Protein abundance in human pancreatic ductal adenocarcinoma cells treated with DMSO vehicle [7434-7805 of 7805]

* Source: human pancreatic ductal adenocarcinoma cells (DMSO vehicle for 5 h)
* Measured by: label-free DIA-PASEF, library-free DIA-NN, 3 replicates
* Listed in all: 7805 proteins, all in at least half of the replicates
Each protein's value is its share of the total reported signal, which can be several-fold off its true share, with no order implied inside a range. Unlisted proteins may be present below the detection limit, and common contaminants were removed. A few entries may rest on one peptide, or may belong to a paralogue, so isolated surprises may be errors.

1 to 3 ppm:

* ABCC10
* ABHD15
* ACOT11
* ACOX2
* ADAMTSL4
* ADAP1
* ADIPOR1
* AFMID
* ALKBH2
* AMER1
* ANKRD33B
* ANKRD44
* ANKRD54
* APH1B
* APOBEC3F
* APPBP2
* ARV1
* ASB1
* ATG14
* B4GALNT1
* BAZ2B
* BBS2
* BBS7
* BEND7
* BET1
* BICRAL
* BIRC5
* BLOC1S1
* BLZF1
* BRCA2
* BST2
* BTRC
* C14orf93
* C1QL4
* C1S
* C22orf39
* C3
* C4A/C4B
* CABLES1
* CACNA2D2
* CADM4
* CAPRIN2
* CASP2
* CBARP
* CBX2
* CCDC71
* CCDC90B
* CCDC92
* CCND3
* CD22
* CD68
* CD81
* CDK10
* CEND1
* CEP164
* CEP63
* CEP83
* CHST15
* CIBAR1
* CLGN
* CLOCK
* CMTM8
* CNTRL
* COL3A1
* COMMD2
* COMMD8
* CPNE1
* CRTC3
* CSGALNACT2
* CUBN
* CYP2U1
* DBP
* DCAF12
* DCAF15
* DCBLD2
* DEDD
* DEF8
* DIPK1B
* DLX1/DLX6
* DNAJC18
* DRAP1
* DSG2
* DTX2
* DUSP1
* DUSP22
* E4F1
* EBF3
* EFNB3
* ELF1
* ELK4
* ENTPD5
* EPOP
* ERBB3
* ERN1
* EXO1
* FAM200C
* FAM78B
* FASTK
* FBXO5
* FEM1A
* FGFR1
* FOXO1
* FOXO3
* GAB1
* GALNT16
* GANC
* GAS1
* GGT7
* GPBP1L1
* GPR180
* GRTP1
* GTF3C6
* GXYLT1
* HAS2
* HTRA1
* ID1
* IL1R1
* ILRUN
* IPMK
* KAT6B
* KATNIP
* KCTD10
* KDM4C
* KLHL24
* KMT5B
* KRIT1
* LAMTOR5
* LARP1B
* LATS2
* LCOR
* LCORL
* LEPROTL1
* LIMCH1
* LMX1B
* LRP12
* MAD2L1BP
* MAGI3
* MAML1
* MAP1LC3A
* MAP2K5
* MAPDA
* MAPRE2
* MARK4
* MATK
* MBTD1
* MCM9
* MDM2
* MED6
* METTL18
* MICALL2
* MIGA1
* MKS1
* MLLT6
* MND1
* MORC4
* MPLKIP
* MSANTD7
* MT1F
* MT1L
* MTFR2
* MTIF3
* MTMR11
* MYBPH
* MYD88
* MYO9A
* N4BP2
* NADK
* NAT8L
* NBEA
* NCOA4
* NFKBIE
* NHLRC3
* NLRP1
* NOXA1
* NPDC1
* NPHP1
* NR1D1/NR1D2
* NR1H2
* NRXN1
* NSUN3
* NUDT4B
* NWD2
* ODF2
* OGFOD2
* ORAI1
* OSER1
* P2RX4
* P3H2
* PACS2
* PAQR3
* PARP10
* PBX3
* PCDH1
* PCGF3
* PDE8A
* PER2
* PEX13
* PFKFB4
* PFN3
* PICK1
* PIK3AP1
* PJA2
* PLEKHA3
* PLEKHA5
* PLEKHB2
* PLEKHG5
* PLPPR3
* PLXNA3
* PODXL2
* POLI
* POLM
* PPP1R11
* PPP1R26
* PRAME
* PRDM15
* PRDM8
* PRKRIP1
* PRKX
* PRR12
* PRR5
* PSMB10
* PUS10
* RAB40C
* RAD51AP1
* RAP1GAP
* RAPGEF2
* RBAK
* RBM41
* RBM48
* RC3H2
* RCHY1
* RELB
* RESF1
* RFTN1
* RGS3
* RILPL2
* RIN2
* RIN3
* RNF13
* RNF168
* RNF26
* RPP21
* RTKN
* RUBCN
* RUSC2
* S1PR5
* SAP30L
* SASS6
* SCLT1
* SDE2
* SDK1
* SEC61A2
* SEMA3C
* SFR1
* SGK3
* SH2B2
* SH3RF3
* SHQ1
* SIMC1
* SKIC2
* SKIC3
* SLBP
* SLC25A39
* SLC29A2
* SLC43A1
* SLC43A2
* SLC47A1
* SLC9A1
* SLX4IP
* SMCR8
* SMPD1
* SNAPC3
* SNAPC5
* SNTA1
* SNX16
* SNX25
* SNX33
* SP140L
* STRADB
* SULT1A3/SULT1A4
* SUSD6
* SZT2
* TAF15
* TBC1D22B
* TBC1D25
* TCF7L2
* TICAM1
* TIMM8B
* TJP2
* TLE1
* TLE6
* TLL2
* TMEM101
* TMEM175
* TNFRSF12A
* TNFSF10
* TNNI3K
* TP73
* TPCN1
* TPCN2
* TPPP
* TRIM37
* TRIM44
* TRIT1
* TRMT10A
* TTC12
* TTYH2
* UBE2D1/UBE2D4
* UBE3D
* UBL7
* UBOX5
* UGCG
* UHMK1
* USF1
* USP12
* USP21
* USP31
* USP37
* UST
* VAMP8
* VCPKMT
* VPS9D1
* VRK3
* VSIG10
* WDSUB1
* WIPI1
* WTIP
* WWC3
* ZBTB44
* ZBTB48
* ZBTB9
* ZC3H12A
* ZC3H12C
* ZC3H8
* ZDHHC8
* ZHX1-C8orf76/C8orf76
* ZNF142
* ZNF143
* ZNF16
* ZNF202
* ZNF219
* ZNF264
* ZNF275
* ZNF317
* ZNF337
* ZNF354B
* ZNF394
* ZNF420
* ZNF445
* ZNF467
* ZNF483
* ZNF484
* ZNF485
* ZNF544
* ZNF552
* ZNF566
* ZNF57
* ZNF584
* ZNF618
* ZNF664
* ZNF689
* ZNF718
* ZNF777
* ZNF808
* ZNF823
* ZNHIT1
* ZSCAN21
* ZXDC

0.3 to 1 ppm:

* JPH2
* MED31
* SARDH
* TMEM183A